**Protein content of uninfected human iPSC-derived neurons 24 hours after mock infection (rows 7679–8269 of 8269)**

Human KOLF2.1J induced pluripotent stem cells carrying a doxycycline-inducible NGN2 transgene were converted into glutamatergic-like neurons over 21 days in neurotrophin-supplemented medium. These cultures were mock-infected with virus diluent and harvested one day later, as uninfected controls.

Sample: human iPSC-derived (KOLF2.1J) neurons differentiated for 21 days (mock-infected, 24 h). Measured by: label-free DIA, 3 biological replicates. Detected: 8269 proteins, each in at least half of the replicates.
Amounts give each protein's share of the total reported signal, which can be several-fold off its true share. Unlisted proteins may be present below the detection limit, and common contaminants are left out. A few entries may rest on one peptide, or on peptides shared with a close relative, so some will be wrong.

symbol,matched species,share (ppm),found in
CDK2AP1,Homo sapiens,1.4,3/3
PDP2,Homo sapiens,1.4,2/3
NBR1,Homo sapiens,1.3,3/3
DDX59,Homo sapiens,1.3,3/3
GPATCH4,Homo sapiens,1.3,3/3
ZBTB46,Homo sapiens,1.3,2/3
PLEKHG5,Homo sapiens,1.3,2/3
VPS37B,Homo sapiens,1.3,2/3
ADGRA3,Homo sapiens,1.3,3/3
ATG4D,Homo sapiens,1.3,3/3
LRIG1/LRIG3,Homo sapiens,1.3,3/3
TSPAN5,Homo sapiens,1.3,3/3
COL4A2,Homo sapiens,1.3,3/3
ZFAND3,Homo sapiens,1.3,3/3
ACP6,Homo sapiens,1.3,3/3
PNMA2,Homo sapiens,1.3,2/3
NEK4,Homo sapiens,1.3,2/3
CDC42EP2,Homo sapiens,1.3,3/3
GSTM4,Homo sapiens,1.3,3/3
NPTXR,Homo sapiens,1.3,2/3
SOCS2,Homo sapiens,1.3,3/3
DLGAP1,Homo sapiens,1.3,3/3
CCDC90B,Homo sapiens,1.3,2/3
NAT1,Homo sapiens,1.3,3/3
DIXDC1,Homo sapiens,1.3,3/3
MEX3C,Homo sapiens,1.3,3/3
MYO9B,Homo sapiens,1.3,2/3
JAKMIP3,Homo sapiens,1.3,2/3
MTRF1,Homo sapiens,1.3,2/3
CDCA8,Homo sapiens,1.3,2/3
NCAPG2,Homo sapiens,1.3,3/3
SDC2,Homo sapiens,1.3,3/3
KLHL29,Homo sapiens,1.3,3/3
TEPSIN,Homo sapiens,1.3,3/3
SPTB,Homo sapiens,1.3,3/3
PLD6,Homo sapiens,1.3,2/3
TLCD1,Homo sapiens,1.3,3/3
CEP78,Homo sapiens,1.3,3/3
JPH3,Homo sapiens,1.3,2/3
TTC17,Homo sapiens,1.3,2/3
DNAJB9,Homo sapiens,1.3,3/3
LRRC42,Homo sapiens,1.3,3/3
GFER,Homo sapiens,1.3,3/3
CA14,Homo sapiens,1.3,2/3
SCML4,Homo sapiens,1.3,2/3
USF2/USF1,Homo sapiens,1.3,3/3
SMIM7,Homo sapiens,1.3,2/3
SZT2,Homo sapiens,1.3,3/3
ZNHIT6,Homo sapiens,1.3,3/3
ADA,Homo sapiens,1.3,3/3
WLS,Homo sapiens,1.3,2/3
VAMP1,Homo sapiens,1.3,2/3
ING5,Homo sapiens,1.3,2/3
MED11,Homo sapiens,1.3,3/3
NTAN1,Homo sapiens,1.3,3/3
MOSPD1,Homo sapiens,1.3,2/3
KLHL17,Homo sapiens,1.3,2/3
NCOR2,Homo sapiens,1.3,3/3
CDC42SE2,Homo sapiens,1.3,2/3
RASGRF2,Homo sapiens,1.3,3/3
POLR1H,Homo sapiens,1.3,3/3
TSEN54,Homo sapiens,1.3,2/3
HAUS3,Homo sapiens,1.3,2/3
IFI27L2,Homo sapiens,1.2,3/3
DIS3L,Homo sapiens,1.2,2/3
ABCC10,Homo sapiens,1.2,3/3
NLRC3,Homo sapiens,1.2,2/3
CACNA1D/CACNA1F/CACNA1S/…,Homo sapiens,1.2,3/3
ANXA4,Homo sapiens,1.2,2/3
MOB3C,Homo sapiens,1.2,3/3
HEXIM2,Homo sapiens,1.2,3/3
NAP1L2,Homo sapiens,1.2,3/3
SLC25A35,Homo sapiens,1.2,3/3
ASDURF,Homo sapiens,1.2,3/3
ZNF432,Homo sapiens,1.2,3/3
ANAPC11,Homo sapiens,1.2,3/3
PHLPP2,Homo sapiens,1.2,2/3
SESN3,Homo sapiens,1.2,2/3
SDCCAG8,Homo sapiens,1.2,3/3
STAT6,Homo sapiens,1.2,2/3
AKAP5,Homo sapiens,1.2,3/3
TNFRSF11B,Homo sapiens,1.2,2/3
REEP4,Homo sapiens,1.2,2/3
SHROOM1,Homo sapiens,1.2,3/3
SRD5A1,Homo sapiens,1.2,3/3
IL1RAPL1,Homo sapiens,1.2,2/3
PFN3,Homo sapiens,1.2,3/3
BANP,Homo sapiens,1.2,3/3
ZNF805/ZNF264,Homo sapiens,1.2,3/3
HELQ,Homo sapiens,1.2,2/3
MTG2,Homo sapiens,1.2,3/3
IFT22,Homo sapiens,1.2,3/3
KCNQ3,Homo sapiens,1.2,2/3
SFRP2,Homo sapiens,1.2,3/3
KCNJ4/KCNJ12/KCNJ18,Homo sapiens,1.2,3/3
DEPTOR,Homo sapiens,1.2,3/3
GPR158,Homo sapiens,1.2,3/3
PLD5,Homo sapiens,1.2,3/3
MAGEH1,Homo sapiens,1.2,2/3
ING3,Homo sapiens,1.2,3/3
UBN1,Homo sapiens,1.2,3/3
TRNAU1AP,Homo sapiens,1.2,3/3
NEU3,Homo sapiens,1.2,2/3
ST6GALNAC5,Homo sapiens,1.2,3/3
ZBTB7C,Homo sapiens,1.2,2/3
NDST2,Homo sapiens,1.2,3/3
ITPR2,Homo sapiens,1.2,2/3
ZMYM1,Homo sapiens,1.2,2/3
MFSD9,Homo sapiens,1.2,2/3
GRN,Homo sapiens,1.2,3/3
KIAA1958,Homo sapiens,1.2,3/3
CACTIN,Homo sapiens,1.2,3/3
TMEM98,Homo sapiens,1.2,2/3
C17orf100,Homo sapiens,1.2,3/3
LACC1,Homo sapiens,1.2,3/3
NFKBIL1,Homo sapiens,1.2,3/3
MARF1,Homo sapiens,1.2,3/3
CEP250,Homo sapiens,1.2,3/3
ZDBF2,Homo sapiens,1.2,3/3
ZRSR2P1/ZRSR2,Homo sapiens,1.2,3/3
QSER1,Homo sapiens,1.2,3/3
TSPAN6,Homo sapiens,1.2,2/3
CDS1,Homo sapiens,1.1,2/3
UIMC1,Homo sapiens,1.1,3/3
FAM193B,Homo sapiens,1.1,3/3
ATXN7L2,Homo sapiens,1.1,3/3
SLC10A4,Homo sapiens,1.1,3/3
DALRD3,Homo sapiens,1.1,3/3
PLEK,Homo sapiens,1.1,3/3
MAPKBP1,Homo sapiens,1.1,3/3
GCHFR,Homo sapiens,1.1,2/3
FOXJ3,Homo sapiens,1.1,3/3
DNASE1L1,Homo sapiens,1.1,3/3
TMTC2,Homo sapiens,1.1,3/3
TCEAL7,Homo sapiens,1.1,2/3
PNMA1,Homo sapiens,1.1,3/3
BTRC,Homo sapiens,1.1,2/3
JPH1,Homo sapiens,1.1,2/3
ARHGEF9,Homo sapiens,1.1,3/3
PABPC1L2A,Homo sapiens,1.1,3/3
HAUS6,Homo sapiens,1.1,2/3
B4GALT3,Homo sapiens,1.1,2/3
MYT1L,Homo sapiens,1.1,3/3
PROM1,Homo sapiens,1.1,3/3
ARK2N,Homo sapiens,1.1,3/3
KAT14,Homo sapiens,1.1,3/3
ZEB2,Homo sapiens,1.1,3/3
RRP36,Homo sapiens,1.1,2/3
SYT9,Homo sapiens,1.1,3/3
MYO10,Homo sapiens,1.1,2/3
LMCD1,Homo sapiens,1.1,2/3
AMER3,Homo sapiens,1.1,3/3
DHRS4L2,Homo sapiens,1.1,2/3
TIGD2,Homo sapiens,1.1,2/3
RNF167,Homo sapiens,1.1,2/3
REEP3,Homo sapiens,1.1,2/3
SZRD1,Homo sapiens,1.1,2/3
SP3,Homo sapiens,1.1,3/3
CNST,Homo sapiens,1.1,3/3
SNX10,Homo sapiens,1.1,3/3
LRP12,Homo sapiens,1.1,3/3
KBTBD8,Homo sapiens,1.1,3/3
DIAPH2,Homo sapiens,1.1,2/3
ZNF331,Homo sapiens,1.1,3/3
LIMD1,Homo sapiens,1.1,2/3
SP140L,Homo sapiens,1.1,2/3
KCNT1,Homo sapiens,1.1,3/3
TMEM59,Homo sapiens,1.1,3/3
TM7SF3,Homo sapiens,1.1,3/3
L3MBTL2,Homo sapiens,1.1,2/3
FAM219B,Homo sapiens,1.1,3/3
AMPD3,Homo sapiens,1.1,3/3
C1orf52,Homo sapiens,1.1,3/3
PRDM14,Homo sapiens,1.1,3/3
MDGA2,Homo sapiens,1.1,2/3
SFXN5,Homo sapiens,1.1,2/3
SESN1,Homo sapiens,1.1,2/3
KANSL3,Homo sapiens,1.1,3/3
ZNF235/ZNF697,Homo sapiens,1.1,3/3
TMEM44,Homo sapiens,1.1,2/3
ZNF773/ZNF419,Homo sapiens,1.1,3/3
PINX1,Homo sapiens,1,3/3
ZBTB21,Homo sapiens,1,3/3
PLPP7,Homo sapiens,1,2/3
FPGS,Homo sapiens,1,2/3
PTPN6,Homo sapiens,1,3/3
NAT8L,Homo sapiens,1,3/3
ARV1,Homo sapiens,1,2/3
CCDC149,Homo sapiens,1,2/3
CCNDBP1,Homo sapiens,1,3/3
GOLIM4,Homo sapiens,1,3/3
REXO1,Homo sapiens,1,2/3
GALNT7,Homo sapiens,1,2/3
ZBED5,Homo sapiens,1,2/3
TANGO2,Homo sapiens,1,2/3
B3GALT2,Homo sapiens,1,3/3
TRMT10A,Homo sapiens,1,3/3
HEATR5A,Homo sapiens,1,3/3
MBD4,Homo sapiens,1,2/3
SLC26A11,Homo sapiens,1,2/3
MAP3K11,Homo sapiens,1,3/3
LRIF1,Homo sapiens,1,3/3
NPM2,Homo sapiens,1,3/3
KLHL5/KLHL1/KLHL4,Homo sapiens,1,2/3
SP2,Homo sapiens,1,3/3
PIGN,Homo sapiens,1,2/3
OGFOD2,Homo sapiens,1,3/3
IFNAR1,Homo sapiens,1,2/3
NOL4,Homo sapiens,1,3/3
ZNF146,Homo sapiens,1,3/3
TOR1AIP2,Homo sapiens,1,3/3
NUDT6,Homo sapiens,1,3/3
NFKBIB,Homo sapiens,1,3/3
DOCK9,Homo sapiens,1,2/3
PEX26,Homo sapiens,1,3/3
INTS12,Homo sapiens,1,3/3
CFAP97,Homo sapiens,1,3/3
BCOR,Homo sapiens,0.99,3/3
NOL8,Homo sapiens,0.99,2/3
JRKL,Homo sapiens,0.99,3/3
B4GALT2,Homo sapiens,0.99,3/3
SDHAF2,Homo sapiens,0.99,2/3
E2F3,Homo sapiens,0.99,3/3
EEF2KMT,Homo sapiens,0.99,3/3
LHFPL4,Homo sapiens,0.98,3/3
TUBGCP5,Homo sapiens,0.98,3/3
FRMPD1,Homo sapiens,0.98,3/3
ZNF131,Homo sapiens,0.98,2/3
PLEKHM3,Homo sapiens,0.98,2/3
BICRA,Homo sapiens,0.98,3/3
TBC1D12,Homo sapiens,0.97,2/3
PPL,Homo sapiens,0.97,2/3
SPPL3,Homo sapiens,0.97,2/3
TBX3,Homo sapiens,0.97,3/3
RRM2,Homo sapiens,0.97,2/3
DRD2,Homo sapiens,0.97,2/3
EMB,Homo sapiens,0.97,2/3
CDAN1,Homo sapiens,0.97,3/3
SCAF11,Homo sapiens,0.97,2/3
PLA2G4C,Homo sapiens,0.96,2/3
DNAJA4,Homo sapiens,0.96,2/3
NLK,Homo sapiens,0.96,2/3
RUNX1T1/CBFA2T2,Homo sapiens,0.96,2/3
CDKL5,Homo sapiens,0.96,3/3
TBC1D30,Homo sapiens,0.96,2/3
RLIM,Homo sapiens,0.96,3/3
NCOA3,Homo sapiens,0.95,3/3
RNASET2,Homo sapiens,0.94,2/3
CWF19L2,Homo sapiens,0.94,2/3
YBX3,Homo sapiens,0.93,3/3
ATN1,Homo sapiens,0.92,3/3
ZNF589,Homo sapiens,0.92,3/3
RMND5B,Homo sapiens,0.92,3/3
FAM20A,Homo sapiens,0.92,2/3
CRAMP1,Homo sapiens,0.92,3/3
NBEAL2,Homo sapiens,0.91,3/3
CSMD1,Homo sapiens,0.91,3/3
AGGF1,Homo sapiens,0.91,3/3
MAF1,Homo sapiens,0.91,3/3
MTERF2,Homo sapiens,0.9,2/3
LRP6,Homo sapiens,0.9,2/3
TLE4,Homo sapiens,0.9,2/3
PLOD2,Homo sapiens,0.9,2/3
OFD1,Homo sapiens,0.9,3/3
NEURL1,Homo sapiens,0.89,3/3
DUSP8,Homo sapiens,0.89,2/3
OPLAH,Homo sapiens,0.89,3/3
GON4L/YY1AP1,Homo sapiens,0.89,2/3
HNRNPA1L2,Homo sapiens,0.89,3/3
ZFHX3,Homo sapiens,0.88,3/3
ABCA1,Homo sapiens,0.88,3/3
GPATCH2L,Homo sapiens,0.88,3/3
PPFIA4,Homo sapiens,0.88,2/3
TXNIP,Homo sapiens,0.87,2/3
FRMPD3,Homo sapiens,0.87,3/3
ZNRD2,Homo sapiens,0.87,3/3
MARCHF9,Homo sapiens,0.87,2/3
ZFP90/ZNF436,Homo sapiens,0.87,3/3
UBB/UBC,Homo sapiens,0.86,2/3
DNAJC12,Homo sapiens,0.85,2/3
ICAM5,Homo sapiens,0.85,2/3
POLR2M,Homo sapiens,0.85,2/3
RNF168,Homo sapiens,0.85,3/3
C1orf174,Homo sapiens,0.85,2/3
PHYH,Homo sapiens,0.85,2/3
ATXN1L,Homo sapiens,0.85,3/3
REXO4,Homo sapiens,0.85,2/3
SPART,Homo sapiens,0.85,2/3
UNC79,Homo sapiens,0.85,3/3
INO80C,Homo sapiens,0.84,2/3
IGFBP2,Homo sapiens,0.84,3/3
CLMP,Homo sapiens,0.84,2/3
ZNF516,Homo sapiens,0.84,3/3
MIGA1,Homo sapiens,0.84,3/3
SPICE1,Homo sapiens,0.84,3/3
RMDN2,Homo sapiens,0.84,3/3
RTL1,Homo sapiens,0.83,2/3
SLC38A9,Homo sapiens,0.83,2/3
IRS1,Homo sapiens,0.83,3/3
ZCCHC12,Homo sapiens,0.83,2/3
GOLM2,Homo sapiens,0.83,2/3
ERI1,Homo sapiens,0.83,2/3
C1orf159,Homo sapiens,0.82,2/3
MGAT4A,Homo sapiens,0.82,2/3
RANBP10,Homo sapiens,0.82,2/3
KCNIP4,Homo sapiens,0.82,2/3
CYP4V2,Homo sapiens,0.82,2/3
NT5M,Homo sapiens,0.82,2/3
MAP3K1,Homo sapiens,0.81,3/3
SECISBP2,Homo sapiens,0.81,2/3
IFT46,Homo sapiens,0.81,3/3
MATK,Homo sapiens,0.8,2/3
SCARF2,Homo sapiens,0.8,3/3
CLK4,Homo sapiens,0.8,3/3
ZDHHC8,Homo sapiens,0.8,3/3
SCAMP2,Homo sapiens,0.8,3/3
ERICH1,Homo sapiens,0.8,3/3
TGFB1I1,Homo sapiens,0.79,2/3
CHCHD4,Homo sapiens,0.79,3/3
ZBTB40,Homo sapiens,0.79,3/3
HAUS4,Homo sapiens,0.79,3/3
EPB41L4B,Homo sapiens,0.79,2/3
DUSP10,Homo sapiens,0.78,2/3
MTERF1,Homo sapiens,0.78,2/3
HAUS8,Homo sapiens,0.78,3/3
CEP290,Homo sapiens,0.78,3/3
CCDC85C,Homo sapiens,0.78,3/3
ZNF646,Homo sapiens,0.78,2/3
IBTK,Homo sapiens,0.78,3/3
RNF112,Homo sapiens,0.78,2/3
RNPC3,Homo sapiens,0.78,2/3
PCNX1,Homo sapiens,0.78,2/3
TRIM41,Homo sapiens,0.78,3/3
C1GALT1,Homo sapiens,0.77,3/3
PTK2B,Homo sapiens,0.77,2/3
CDK5RAP2,Homo sapiens,0.77,3/3
SMIM10/SMIM10L2B/SMIM10L2A,Homo sapiens,0.76,3/3
TRHDE,Homo sapiens,0.76,2/3
ABHD2,Homo sapiens,0.76,2/3
ZNF106,Homo sapiens,0.75,2/3
CP,Homo sapiens,0.75,3/3
HAPSTR1,Homo sapiens,0.75,3/3
RTTN,Homo sapiens,0.75,2/3
ZNF385A,Homo sapiens,0.74,3/3
ANKRD24,Homo sapiens,0.74,2/3
KCNH1,Homo sapiens,0.74,2/3
ZSCAN21,Homo sapiens,0.74,3/3
ZMIZ2,Homo sapiens,0.74,3/3
BOLA1,Homo sapiens,0.73,3/3
RBM23,Homo sapiens,0.73,2/3
ZNF521,Homo sapiens,0.73,3/3
TAF1A,Homo sapiens,0.73,2/3
SETD1B,Homo sapiens,0.73,3/3
FHL2,Homo sapiens,0.72,2/3
SMIM13,Homo sapiens,0.72,3/3
LRRC75A,Homo sapiens,0.72,2/3
ATP8B2,Homo sapiens,0.72,2/3
FBXO27,Homo sapiens,0.71,2/3
UVSSA,Homo sapiens,0.71,2/3
ANKRD10,Homo sapiens,0.71,2/3
STRIP2,Homo sapiens,0.7,3/3
LRRC8B,Homo sapiens,0.7,2/3
RYR2,Homo sapiens,0.7,3/3
RHBDD1,Homo sapiens,0.7,2/3
SLBP,Homo sapiens,0.7,2/3
TTC12,Homo sapiens,0.7,3/3
ZNF71,Homo sapiens,0.69,3/3
COX7B,Homo sapiens,0.69,3/3
DRGX,Homo sapiens,0.69,2/3
NIPA2,Homo sapiens,0.69,3/3
PLD2,Homo sapiens,0.69,3/3
STK16,Homo sapiens,0.69,2/3
FRS2/FRS3,Homo sapiens,0.69,2/3
FAM219A,Homo sapiens,0.69,2/3
MID2,Homo sapiens,0.69,3/3
PWWP2B,Homo sapiens,0.68,3/3
NUFIP1,Homo sapiens,0.68,3/3
POM121,Homo sapiens,0.67,2/3
AMOTL1,Homo sapiens,0.67,2/3
RSAD1,Homo sapiens,0.67,3/3
RELT,Homo sapiens,0.67,2/3
ZFP64,Homo sapiens,0.67,3/3
CEP68,Homo sapiens,0.67,3/3
FGD5,Homo sapiens,0.66,2/3
SRA1,Homo sapiens,0.66,2/3
UBIAD1,Homo sapiens,0.66,2/3
ERCC6L,Homo sapiens,0.66,2/3
NKAPD1,Homo sapiens,0.66,3/3
ZNF3,Homo sapiens,0.66,2/3
FRAS1,Homo sapiens,0.65,2/3
MAGEL2,Homo sapiens,0.65,3/3
ZBED4,Homo sapiens,0.65,2/3
ADAT1,Homo sapiens,0.65,3/3
MTRR,Homo sapiens,0.65,3/3
RNF138,Homo sapiens,0.65,3/3
ATXN7L3,Homo sapiens,0.64,3/3
CEP85L,Homo sapiens,0.64,2/3
ISY1,Homo sapiens,0.64,2/3
RBIS,Homo sapiens,0.64,2/3
SMIM8,Homo sapiens,0.64,2/3
LOXL2,Homo sapiens,0.63,2/3
ZFP1/ZNF248/ZNF140,Homo sapiens,0.63,3/3
KLHL35,Homo sapiens,0.63,3/3
BCDIN3D,Homo sapiens,0.63,2/3
SLC16A10,Homo sapiens,0.63,2/3
HOXB5,Homo sapiens,0.63,2/3
FBXL3,Homo sapiens,0.63,3/3
ZSWIM3,Homo sapiens,0.62,3/3
SLC41A2,Homo sapiens,0.62,3/3
PXMP4,Homo sapiens,0.61,2/3
ZNF33A,Homo sapiens,0.61,3/3
BLOC1S3,Homo sapiens,0.61,3/3
RNASEH1,Homo sapiens,0.61,3/3
MFAP2,Homo sapiens,0.61,2/3
CSGALNACT2,Homo sapiens,0.6,2/3
GRIK5,Homo sapiens,0.6,3/3
CHST2,Homo sapiens,0.6,2/3
SAMD10,Homo sapiens,0.6,2/3
SENP5,Homo sapiens,0.59,3/3
ZBTB2,Homo sapiens,0.59,2/3
ATMIN,Homo sapiens,0.59,3/3
ZNF740,Homo sapiens,0.58,2/3
KIFC1,Homo sapiens,0.58,2/3
MPPE1,Homo sapiens,0.58,2/3
PTER,Homo sapiens,0.58,3/3
NFKBIA,Homo sapiens,0.58,2/3
C11orf96,Homo sapiens,0.58,2/3
CSRNP3,Homo sapiens,0.58,2/3
CDYL,Homo sapiens,0.57,3/3
RECK,Homo sapiens,0.57,3/3
AMER1,Homo sapiens,0.57,2/3
FAHD2B,Homo sapiens,0.57,3/3
TRDMT1,Homo sapiens,0.57,3/3
VAMP3,Homo sapiens,0.57,2/3
STN1,Homo sapiens,0.56,2/3
ZNF234/ZNF225/ZNF226/…,Homo sapiens,0.56,2/3
SUPT7L,Homo sapiens,0.56,2/3
ZNF827,Homo sapiens,0.56,2/3
ARID4A,Homo sapiens,0.55,2/3
EPCAM,Homo sapiens,0.55,2/3
SNAPC3,Homo sapiens,0.55,3/3
SOX2,Homo sapiens,0.55,3/3
WTIP,Homo sapiens,0.54,3/3
SLC25A38,Homo sapiens,0.54,3/3
KLHL24,Homo sapiens,0.54,2/3
CSMD3,Homo sapiens,0.53,3/3
SLC35D2,Homo sapiens,0.52,2/3
TMEM175,Homo sapiens,0.52,3/3
SRFBP1,Homo sapiens,0.52,3/3
B4GALT5,Homo sapiens,0.51,3/3
LRRC58,Homo sapiens,0.51,3/3
ATP6V1B1,Homo sapiens,0.5,2/3
FANCA,Homo sapiens,0.5,3/3
PHF21B,Homo sapiens,0.5,3/3
MMD,Homo sapiens,0.5,3/3
RAPGEFL1,Homo sapiens,0.5,3/3
TRIM5,Homo sapiens,0.5,2/3
ZNF286A/ZNF286B,Homo sapiens,0.49,2/3
PIBF1,Homo sapiens,0.49,2/3
RHOBTB3,Homo sapiens,0.49,2/3
SLC22A4,Homo sapiens,0.49,3/3
ZNF197,Homo sapiens,0.49,2/3
TMEM237,Homo sapiens,0.49,2/3
ZC3H10,Homo sapiens,0.49,2/3
MED31,Homo sapiens,0.49,3/3
FEM1C,Homo sapiens,0.48,2/3
TNRC6A,Homo sapiens,0.48,2/3
ERF,Homo sapiens,0.48,3/3
PCDH19,Homo sapiens,0.48,2/3
ICE2,Homo sapiens,0.48,3/3
ZBTB45,Homo sapiens,0.48,3/3
PLS1,Homo sapiens,0.47,2/3
MYORG,Homo sapiens,0.47,2/3
SSR2,Homo sapiens,0.47,2/3
C1QL4,Homo sapiens,0.47,2/3
ZNF691,Homo sapiens,0.47,3/3
S100A6,Homo sapiens,0.46,3/3
ATAD2,Homo sapiens,0.46,2/3
C2orf72,Homo sapiens,0.46,2/3
GPR50,Homo sapiens,0.45,2/3
SETD5,Homo sapiens,0.45,3/3
C16orf87,Homo sapiens,0.45,2/3
HCFC2,Homo sapiens,0.45,2/3
ZNF655,Homo sapiens,0.44,3/3
SPAG1,Homo sapiens,0.44,3/3
MTRFR,Homo sapiens,0.44,2/3
ZSCAN25,Homo sapiens,0.44,3/3
CSRNP2,Homo sapiens,0.44,3/3
GJA1,Homo sapiens,0.44,3/3
ZNF595,Homo sapiens,0.44,3/3
CEP162,Homo sapiens,0.43,3/3
ZNF540,Homo sapiens,0.43,2/3
WSCD1,Homo sapiens,0.43,3/3
ESRRA,Homo sapiens,0.43,2/3
ZNF205,Homo sapiens,0.43,2/3
DMAC1,Homo sapiens,0.43,2/3
DPH7,Homo sapiens,0.42,2/3
GTF3A,Homo sapiens,0.42,3/3
ZKSCAN5,Homo sapiens,0.42,2/3
RMI1,Homo sapiens,0.42,2/3
RELL1,Homo sapiens,0.42,2/3
ANKRD54,Homo sapiens,0.42,2/3
SLX4,Homo sapiens,0.42,3/3
E2F4,Homo sapiens,0.42,2/3
INO80B,Homo sapiens,0.41,3/3
KAT2B,Homo sapiens,0.4,2/3
ZSCAN31/ZKSCAN3/ZNF311/…,Homo sapiens,0.4,2/3
ZNF625,Homo sapiens,0.39,2/3
STARD4,Homo sapiens,0.39,2/3
SPNS2,Homo sapiens,0.39,3/3
TRMT2B,Homo sapiens,0.39,2/3
ZNF649,Homo sapiens,0.39,2/3
ZNF790,Homo sapiens,0.39,2/3
BEND7,Homo sapiens,0.39,3/3
SNX32,Homo sapiens,0.38,2/3
VSTM2A,Homo sapiens,0.38,3/3
UTS2B,Homo sapiens,0.38,2/3
ZNF616,Homo sapiens,0.37,2/3
PKP2,Homo sapiens,0.37,3/3
SLX4IP,Homo sapiens,0.37,2/3
MAX,Homo sapiens,0.36,3/3
UBXN8,Homo sapiens,0.36,2/3
BGLF4,Epstein-Barr virus,0.36,2/3
RNF169,Homo sapiens,0.36,2/3
CASTOR1,Homo sapiens,0.36,3/3
SPSB4,Homo sapiens,0.36,2/3
UPF3A,Homo sapiens,0.36,2/3
CASP2,Homo sapiens,0.35,3/3
DLL1,Homo sapiens,0.35,2/3
FUT4,Homo sapiens,0.35,2/3
ZNF93/ZNF253,Homo sapiens,0.35,2/3
ZNF780A,Homo sapiens,0.35,2/3
RNF10,Homo sapiens,0.34,2/3
FAM163A,Homo sapiens,0.34,2/3
LRP3,Homo sapiens,0.33,2/3
ZNF260,Homo sapiens,0.33,2/3
PGGHG,Homo sapiens,0.33,3/3
SLC7A8,Homo sapiens,0.33,2/3
ZFP82,Homo sapiens,0.33,2/3
GRIK4,Homo sapiens,0.32,2/3
MKNK1,Homo sapiens,0.32,2/3
FANCG,Homo sapiens,0.32,2/3
ACER3,Homo sapiens,0.31,2/3
NSL1,Homo sapiens,0.31,2/3
ACD,Homo sapiens,0.31,2/3
CFLAR,Homo sapiens,0.31,2/3
DGKH,Homo sapiens,0.31,2/3
GPBP1,Homo sapiens,0.31,2/3
CACNG7,Homo sapiens,0.3,2/3
NUF2,Homo sapiens,0.3,2/3
SPRED1,Homo sapiens,0.3,3/3
ITGA4,Homo sapiens,0.3,2/3
AAMDC,Homo sapiens,0.3,3/3
GZF1,Homo sapiens,0.29,2/3
ZDHHC2,Homo sapiens,0.29,2/3
MEIS2,Homo sapiens,0.28,2/3
ZBTB17,Homo sapiens,0.28,3/3
UTY,Homo sapiens,0.28,3/3
METRNL,Homo sapiens,0.28,2/3
SAYSD1,Homo sapiens,0.27,2/3
TENT2,Homo sapiens,0.27,2/3
H1-6,Homo sapiens,0.27,2/3
KIF14,Homo sapiens,0.26,2/3
GLYCTK,Homo sapiens,0.26,2/3
SHQ1,Homo sapiens,0.25,2/3
LGI3,Homo sapiens,0.25,2/3
PRAG1,Homo sapiens,0.25,2/3
CHCHD5,Homo sapiens,0.25,2/3
DNAJC18,Homo sapiens,0.24,2/3
ZNF184,Homo sapiens,0.23,2/3
ZMAT3,Homo sapiens,0.23,3/3
ATP5MC2/ATP5MC1/ATP5MC3,Homo sapiens,0.22,2/3
ZNF277,Homo sapiens,0.22,2/3
ARHGEF3,Homo sapiens,0.22,2/3
ZXDC,Homo sapiens,0.21,2/3
ZNF385D,Homo sapiens,0.21,2/3
ORAI1,Homo sapiens,0.19,2/3
AUTS2,Homo sapiens,0.19,2/3
CDIN1,Homo sapiens,0.19,2/3
MED29,Homo sapiens,0.18,2/3
CDK20,Homo sapiens,0.18,2/3
SOX4,Homo sapiens,0.18,2/3
ZNF14,Homo sapiens,0.18,2/3
FOXO1,Homo sapiens,0.17,2/3
ZNF526,Homo sapiens,0.17,2/3
CMC1,Homo sapiens,0.16,2/3
DTX2,Homo sapiens,0.16,2/3
ZNF436,Homo sapiens,0.14,2/3
ZNF33B,Homo sapiens,0.13,2/3
PLSCR1,Homo sapiens,0.12,2/3
MLX,Homo sapiens,0.11,2/3